## ybaA – Uncharacterized protein YbaA in Escherichia coli

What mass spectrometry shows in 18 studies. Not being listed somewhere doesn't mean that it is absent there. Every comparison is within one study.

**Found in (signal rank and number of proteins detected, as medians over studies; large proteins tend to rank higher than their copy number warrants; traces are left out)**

* biofilm | no. 690 of 2100 (2 studies, 660 to 720)
* cultured cells (Escherichia coli with Escherichia phage hildybeyeler) | no. 880 of 2400 (1 study)
* cultured cells | no. 920 of 2100 (15 studies, middle half 690 to 1300)

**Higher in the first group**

* nanopillar surface NW-850-5 vs smooth titanium control surface [Escherichia coli K12 cells recovered from titanium discs after 24 h]: 1.6× (n=3)
* tolC ybjP double deletion vs wild type, stationary phase [Escherichia coli BW25113 cells grown in Mueller Hinton broth, stationary phase]: 4.6× (n=3)

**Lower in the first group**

* 90 min outgrowth vs stationary phase (0 min) [Escherichia coli K-12 cells growing in LB]: 23× (n=2)
* hfq deletion vs wild type [Escherichia coli K-12 MG1655 cells grown in Gutnick minimal medium and nitrogen-starved for 24 h]: 24× (n=3)
* evolved K4Me1 vs K4e parental strain, during mevalonate production [engineered formatotrophic Escherichia coli K4 strains carrying the mevalonate pathway plasmid]: 1.7× (n=4)
* evolved K4Me2 vs K4e parental strain, during mevalonate production [engineered formatotrophic Escherichia coli K4 strains carrying the mevalonate pathway plasmid]: 8.8× (n=4)